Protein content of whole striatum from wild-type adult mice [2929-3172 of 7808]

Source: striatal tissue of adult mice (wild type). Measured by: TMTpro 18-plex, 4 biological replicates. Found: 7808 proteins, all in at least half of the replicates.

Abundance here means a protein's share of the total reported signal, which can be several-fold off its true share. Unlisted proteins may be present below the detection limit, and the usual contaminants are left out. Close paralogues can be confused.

2929. Rimbp2 RIMS-binding protein 2 — 23 ppm
2930. Plekha6 Pleckstrin homology domain-containing family A member 6 — 23 ppm
2931. Ghitm Growth hormone-inducible transmembrane protein — 23 ppm
2932. Vars Valyl-tRNA synthetase — 23 ppm
2933. Cirbp Cold-inducible RNA-binding protein — 23 ppm
2934. Vars1 Valine--tRNA ligase — 23 ppm
2935. Ppp6r2 Serine/threonine-protein phosphatase 6 regulatory subunit 2 — 23 ppm
2936. Ptpn23 Tyrosine-protein phosphatase non-receptor type 23 — 23 ppm
2937. Slmap Sarcolemmal membrane-associated protein — 23 ppm
2938. Ube3c Ubiquitin-protein ligase E3C — 23 ppm
2939. Lztfl1 Leucine zipper transcription factor-like protein 1 — 23 ppm
2940. Ablim1 Actin-binding LIM protein 1 — 23 ppm
2941. Atp9a Probable phospholipid-transporting ATPase IIA — 23 ppm
2942. Q91V76 Ester hydrolase C11orf54 homolog — 23 ppm
2943. Nfu1 NFU1 iron-sulfur cluster scaffold homolog, mitochondrial — 23 ppm
2944. Hp1bp3 Heterochromatin protein 1-binding protein 3 — 23 ppm
2945. Tra2a Transformer-2 protein homolog alpha — 23 ppm
2946. Srrm2 Serine/arginine repetitive matrix protein 2 — 23 ppm
2947. Rbm12 RNA-binding protein 12 — 23 ppm
2948. Afdn Afadin — 23 ppm
2949. Washc2 WASH complex subunit 2 — 23 ppm
2950. Pcna Proliferating cell nuclear antigen — 23 ppm
2951. Wdr45b WD repeat domain phosphoinositide-interacting protein 3 — 23 ppm
2952. Stard10 START domain-containing protein 10 — 23 ppm
2953. Atat1 Alpha-tubulin N-acetyltransferase 1 — 23 ppm
2954. Dgkz Diacylglycerol kinase — 23 ppm
2955. Eif3l Eukaryotic translation initiation factor 3 subunit L — 23 ppm
2956. Arhgap23 Rho GTPase-activating protein 23 — 23 ppm
2957. Sh2b1 SH2B adapter protein 1 — 23 ppm
2958. Stxbp6 Syntaxin-binding protein 6 — 23 ppm
2959. Snrpb Small nuclear ribonucleoprotein-associated protein B — 23 ppm
2960. SKI Uncharacterized protein SKI — 23 ppm
2961. Reps2 RalBP1-associated Eps domain-containing protein 2 — 23 ppm
2962. Rbbp7 Histone-binding protein RBBP7 — 23 ppm
2963. Cpt2 Carnitine O-palmitoyltransferase 2, mitochondrial — 23 ppm
2964. Bub3 Mitotic checkpoint protein BUB3 — 23 ppm
2965. Pdap1 28 kDa heat- and acid-stable phosphoprotein — 23 ppm
2966. Mcf2l Guanine nucleotide exchange factor DBS — 23 ppm
2967. Efl1 Elongation factor-like GTPase 1 — 23 ppm
2968. Akap5 — 23 ppm
2969. Ech1 Delta(3,5)-Delta(2,4)-dienoyl-CoA isomerase, mitochondrial — 23 ppm
2970. Kidins220 Kidins220 protein — 23 ppm
2971. Homer2 Homer protein homolog 2 — 23 ppm
2972. Echdc1 Ethylmalonyl-CoA decarboxylase — 23 ppm
2973. Gpr37l1 G-protein coupled receptor 37-like 1 — 23 ppm
2974. Gorasp1 Golgi reassembly-stacking protein 1 — 23 ppm
2975. Supv3l1 ATP-dependent RNA helicase SUPV3L1, mitochondrial — 23 ppm
2976. Arhgef25 Rho guanine nucleotide exchange factor 25 — 23 ppm
2977. Srrt Serrate RNA effector molecule homolog — 23 ppm
2978. Spart Spartin — 23 ppm
2979. Dag1 Dystroglycan 1 — 23 ppm
2980. EG667568 EG667568 protein — 23 ppm
2981. Trim9 E3 ubiquitin-protein ligase TRIM9 — 23 ppm
2982. Itgb1 Integrin beta-1 — 23 ppm
2983. Nucks1 Nuclear ubiquitous casein and cyclin-dependent kinase substrate 1 — 23 ppm
2984. Cmpk2 UMP-CMP kinase 2, mitochondrial — 23 ppm
2985. Opalin Opalin — 22 ppm
2986. Apool MICOS complex subunit Mic27 — 22 ppm
2987. Ube2d1 Ubiquitin-conjugating enzyme E2 D1 — 22 ppm
2988. Aamdc Mth938 domain-containing protein — 22 ppm
2989. Cacna1e Voltage-dependent R-type calcium channel subunit alpha-1E — 22 ppm
2990. Psme2 Proteasome activator complex subunit 2 — 22 ppm
2991. Epm2aip1 EPM2A-interacting protein 1 — 22 ppm
2992. Ptpn9 Tyrosine-protein phosphatase non-receptor type 9 — 22 ppm
2993. Tlk1 Serine/threonine-protein kinase tousled-like 1 — 22 ppm
2994. Flad1 FAD synthase — 22 ppm
2995. Rbm14 RNA-binding protein 14 — 22 ppm
2996. Unc13c Protein unc-13 homolog C — 22 ppm
2997. Shroom2 Protein Shroom2 — 22 ppm
2998. Tenm2 Teneurin-2 — 22 ppm
2999. Podxl Podocalyxin — 22 ppm
3000. Enah Protein enabled homolog — 22 ppm
3001. Selenow Selenoprotein W — 22 ppm
3002. Slc25a15 Mitochondrial ornithine transporter 1 — 22 ppm
3003. Acss1 Acetyl-coenzyme A synthetase 2-like, mitochondrial — 22 ppm
3004. Adprs ADP-ribosylhydrolase ARH3 — 22 ppm
3005. Chd4 Chromodomain-helicase-DNA-binding protein 4 — 22 ppm
3006. Acads Short-chain specific acyl-CoA dehydrogenase, mitochondrial — 22 ppm
3007. Sacs Sacsin — 22 ppm
3008. Pcyox1 Prenylcysteine oxidase 1 — 22 ppm
3009. Spcs2 Signal peptidase complex subunit 2 — 22 ppm
3010. Carhsp1 Calcium-regulated heat stable protein 1 — 22 ppm
3011. Osbp2 Oxysterol-binding protein 2 — 22 ppm
3012. Osmr Oncostatin-M-specific receptor subunit beta — 22 ppm
3013. Sema4a Semaphorin-4A — 22 ppm
3014. Fryl FRY-like transcription coactivator — 22 ppm
3015. Dis3l2 DIS3-like exonuclease 2 — 22 ppm
3016. Nudcd3 NudC domain-containing protein 3 — 22 ppm
3017. Tlk2 Serine/threonine-protein kinase tousled-like 2 — 22 ppm
3018. Gpt2 Alanine aminotransferase 2 — 22 ppm
3019. Cers2 Ceramide synthase 2 — 22 ppm
3020. F3 Tissue factor — 22 ppm
3021. Gm20521 Predicted gene 20521 — 22 ppm
3022. Macroh2a1 Core histone macro-H2A.1 — 22 ppm
3023. Fhit Bis(5'-adenosyl)-triphosphatase — 22 ppm
3024. Stum Protein stum homolog — 22 ppm
3025. Cpt1a Carnitine O-palmitoyltransferase 1, liver isoform — 22 ppm
3026. Brox BRO1 domain-containing protein BROX — 22 ppm
3027. Luc7l2 Putative RNA-binding protein Luc7-like 2 — 22 ppm
3028. Pitpnm2 Membrane-associated phosphatidylinositol transfer protein 2 — 22 ppm
3029. Hcn4 Potassium/sodium hyperpolarization-activated cyclic nucleotide-gated channel 4 — 22 ppm
3030. Slc25a42 Mitochondrial coenzyme A transporter SLC25A42 — 22 ppm
3031. Vps33a Vacuolar protein sorting-associated protein 33A — 22 ppm
3032. Usp11 Ubiquitin carboxyl-terminal hydrolase 11 — 22 ppm
3033. Rpl35 Large ribosomal subunit protein uL29 — 22 ppm
3034. Bin3 Bridging integrator 3 — 22 ppm
3035. Lars2 Probable leucine--tRNA ligase, mitochondrial — 22 ppm
3036. Smarca4 SWI/SNF-related matrix-associated actin-dependent regulator of chromatin subfamily A member 4 — 22 ppm
3037. 2310061I04Rik Uncharacterized protein — 22 ppm
3038. Rae1 mRNA export factor — 22 ppm
3039. Msra Mitochondrial peptide methionine sulfoxide reductase — 22 ppm
3040. Fn3krp Ketosamine-3-kinase — 22 ppm
3041. Anln Anillin — 22 ppm
3042. Ftl1 Ferritin light chain 1 — 22 ppm
3043. Mlec Malectin — 22 ppm
3044. Nploc4 Nuclear protein localization protein 4 homolog — 22 ppm
3045. Usp10 Ubiquitin carboxyl-terminal hydrolase 10 — 22 ppm
3046. Clpb Mitochondrial disaggregase — 22 ppm
3047. Vps4b Vacuolar protein sorting-associated protein 4B — 22 ppm
3048. Pcbd2 Pterin-4-alpha-carbinolamine dehydratase 2 — 22 ppm
3049. Naa15 N-alpha-acetyltransferase 15, NatA auxiliary subunit — 22 ppm
3050. Map3k3 Mitogen-activated protein kinase kinase kinase 3 — 22 ppm
3051. Psme1 Proteasome activator complex subunit 1 — 21 ppm
3052. 5031439G07Rik RIKEN cDNA 5031439G07 gene — 21 ppm
3053. Ptma Prothymosin alpha — 21 ppm
3054. Drd1 D(1A) dopamine receptor — 21 ppm
3055. Chat Choline O-acetyltransferase — 21 ppm
3056. Rab24 Ras-related protein Rab-24 — 21 ppm
3057. Ccdc88a Girdin — 21 ppm
3058. Tax1bp1 Tax1-binding protein 1 homolog — 21 ppm
3059. Kcnma1 Calcium-activated potassium channel subunit alpha-1 — 21 ppm
3060. Hnrnpll Heterogeneous nuclear ribonucleoprotein L-like — 21 ppm
3061. Abcg2 Broad substrate specificity ATP-binding cassette transporter ABCG2 — 21 ppm
3062. Bzw2 eIF5-mimic protein 1 — 21 ppm
3063. Npl N-acetylneuraminate lyase — 21 ppm
3064. Ccsap Centriole, cilia and spindle-associated protein — 21 ppm
3065. Mtatp6 ATP synthase F(0) complex subunit a — 21 ppm
3066. Gm11639 Predicted gene 11639 — 21 ppm
3067. Shank1 SH3 and multiple ankyrin repeat domains protein 1 — 21 ppm
3068. Cmbl Carboxymethylenebutenolidase homolog — 21 ppm
3069. Acox1 Peroxisomal acyl-coenzyme A oxidase 1 — 21 ppm
3070. Lars Leucyl-tRNA synthetase — 21 ppm
3071. Smpd1 Sphingomyelin phosphodiesterase — 21 ppm
3072. Washc5 WASH complex subunit 5 — 21 ppm
3073. Tsc22d3 TSC22 domain family protein 3 — 21 ppm
3074. Grin2a Glutamate receptor ionotropic, NMDA 2A — 21 ppm
3075. Lgmn Legumain — 21 ppm
3076. Idi1 Isopentenyl-diphosphate Delta-isomerase 1 — 21 ppm
3077. Uba3 NEDD8-activating enzyme E1 catalytic subunit — 21 ppm
3078. Cd34 Hematopoietic progenitor cell antigen CD34 — 21 ppm
3079. Slc27a4 Long-chain fatty acid transport protein 4 — 21 ppm
3080. Copg2 Coatomer subunit gamma-2 — 21 ppm
3081. Ergic1 Endoplasmic reticulum-Golgi intermediate compartment protein 1 — 21 ppm
3082. Akr1b7 Aldo-keto reductase family 1 member B7 — 21 ppm
3083. Cage1 Cancer-associated gene 1 protein homolog — 21 ppm
3084. Tsc22d2 TSC22 domain family protein 2 — 21 ppm
3085. Ddhd1 Phospholipase DDHD1 — 21 ppm
3086. Eif2s3x Eukaryotic translation initiation factor 2 subunit 3, X-linked — 21 ppm
3087. Shisa7 Protein shisa-7 — 21 ppm
3088. Luzp1 Leucine zipper protein 1 — 21 ppm
3089. Castor2 Cytosolic arginine sensor for mTORC1 subunit 2 — 21 ppm
3090. Macrod2 ADP-ribose glycohydrolase MACROD2 — 21 ppm
3091. Pmm2 Phosphomannomutase 2 — 21 ppm
3092. Tsc1 Hamartin — 21 ppm
3093. Rps25 Small ribosomal subunit protein eS25 — 21 ppm
3094. Gstz1 Maleylacetoacetate isomerase — 21 ppm
3095. Rundc3b RUN domain-containing protein 3B — 21 ppm
3096. Hars Histidyl-tRNA synthetase — 21 ppm
3097. Arhgap21 Rho GTPase-activating protein 21 — 21 ppm
3098. Grm7 Metabotropic glutamate receptor 7 — 21 ppm
3099. Itih3 Inter-alpha-trypsin inhibitor heavy chain H3 — 21 ppm
3100. Scaf1 Splicing factor, arginine/serine-rich 19 — 21 ppm
3101. Dazap1 DAZ-associated protein 1 — 21 ppm
3102. Clptm1 Putative lipid scramblase CLPTM1 — 21 ppm
3103. Pdyn Proenkephalin-B — 21 ppm
3104. Rin1 Ras and Rab interactor 1 — 21 ppm
3105. Nqo1 NAD(P)H dehydrogenase [quinone] 1 — 21 ppm
3106. Copg1 Coatomer subunit gamma-1 — 21 ppm
3107. Heatr5b HEAT repeat-containing protein 5B — 21 ppm
3108. Csnk1g1 Casein kinase I isoform gamma-1 — 21 ppm
3109. Ralgapb Ral GTPase-activating protein subunit beta — 21 ppm
3110. Nom1 Nucleolar MIF4G domain-containing protein 1 — 21 ppm
3111. Ppm1g Protein phosphatase 1G — 21 ppm
3112. Trappc4 Trafficking protein particle complex subunit 4 — 21 ppm
3113. Syt6 Synaptotagmin-6 — 21 ppm
3114. Sec62 Translocation protein SEC62 — 21 ppm
3115. Usf1 Upstream stimulatory factor 1 — 21 ppm
3116. Cdc42ep4 Cdc42 effector protein 4 — 21 ppm
3117. Anks1 Ankyrin repeat and SAM domain containing 1 — 21 ppm
3118. Slc7a14 Solute carrier family 7 member 14 — 20 ppm
3119. Rmnd1 Required for meiotic nuclear division protein 1 homolog — 20 ppm
3120. Lman1 Protein ERGIC-53 — 20 ppm
3121. Lzts3 Leucine zipper putative tumor suppressor 3 — 20 ppm
3122. Cldn10 Claudin-10 — 20 ppm
3123. Trim46 Tripartite motif-containing protein 46 — 20 ppm
3124. Reep1 Receptor expression-enhancing protein 1 — 20 ppm
3125. Ensa Alpha-endosulfine — 20 ppm
3126. Spata2l Spermatogenesis-associated protein 2-like protein — 20 ppm
3127. Pdpr Pyruvate dehydrogenase phosphatase regulatory subunit, mitochondrial — 20 ppm
3128. Abcf2 ATP-binding cassette sub-family F member 2 — 20 ppm
3129. Zmynd11 Zinc finger MYND domain-containing protein 11 — 20 ppm
3130. Ranbp3 Ran-binding protein 3 — 20 ppm
3131. Cat Catalase — 20 ppm
3132. Chd3 DNA helicase — 20 ppm
3133. Eefsec Selenocysteine-specific elongation factor — 20 ppm
3134. Stxbp3 Syntaxin-binding protein 3 — 20 ppm
3135. Zwint Outer kinetochore KNL1 complex subunit ZWINT — 20 ppm
3136. Agpat5 1-acyl-sn-glycerol-3-phosphate acyltransferase epsilon — 20 ppm
3137. Dock2 Dedicator of cytokinesis protein 2 — 20 ppm
3138. Thumpd1 THUMP domain-containing protein 1 — 20 ppm
3139. Prkaa1 5'-AMP-activated protein kinase catalytic subunit alpha-1 — 20 ppm
3140. Tmcc2 Transmembrane and coiled-coil domains protein 2 — 20 ppm
3141. Rpl37a Large ribosomal subunit protein eL43 — 20 ppm
3142. Ctsa Lysosomal protective protein — 20 ppm
3143. Fads2 Acyl-CoA 6-desaturase — 20 ppm
3144. Nsg2 Neuronal vesicle trafficking-associated protein 2 — 20 ppm
3145. Sf3b1 Splicing factor 3B subunit 1 — 20 ppm
3146. Znfx1 NFX1-type zinc finger-containing protein 1 — 20 ppm
3147. Ptprf Receptor-type tyrosine-protein phosphatase F — 20 ppm
3148. Rab27b Ras-related protein Rab-27B — 20 ppm
3149. Ttc19 Tetratricopeptide repeat protein 19, mitochondrial — 20 ppm
3150. Marchf5 E3 ubiquitin-protein ligase MARCHF5 — 20 ppm
3151. Cald1 Caldesmon 1 — 20 ppm
3152. Trappc6b Trafficking protein particle complex subunit 6B — 20 ppm
3153. Slc22a23 Solute carrier family 22 member 23 — 20 ppm
3154. Ccdc47 PAT complex subunit CCDC47 — 20 ppm
3155. Man2c1 Alpha-mannosidase 2C1 — 20 ppm
3156. Ipo8 Importin-8 — 20 ppm
3157. Pip4p1 Type 1 phosphatidylinositol 4,5-bisphosphate 4-phosphatase — 20 ppm
3158. Daglb Diacylglycerol lipase-beta — 20 ppm
3159. Hmgcs1 Hydroxymethylglutaryl-CoA synthase, cytoplasmic — 20 ppm
3160. Ptpre Receptor-type tyrosine-protein phosphatase epsilon — 20 ppm
3161. Nudt9 ADP-ribose pyrophosphatase, mitochondrial — 20 ppm
3162. Pmpca Mitochondrial-processing peptidase subunit alpha — 20 ppm
3163. Tenm3 Teneurin-3 — 20 ppm
3164. Ptrh2 Peptidyl-tRNA hydrolase 2, mitochondrial — 20 ppm
3165. Myh1 Myosin-1 — 20 ppm
3166. Emd Emerin — 20 ppm
3167. Bnip3l BCL2/adenovirus E1B 19 kDa protein-interacting protein 3-like — 20 ppm
3168. Ppm1f Protein phosphatase 1F — 20 ppm
3169. Tsc22d4 TSC22 domain family protein 4 — 20 ppm
3170. Zmpste24 CAAX prenyl protease 1 homolog — 20 ppm
3171. Trappc8 Trafficking protein particle complex 8 — 20 ppm
3172. Cope Coatomer subunit epsilon — 20 ppm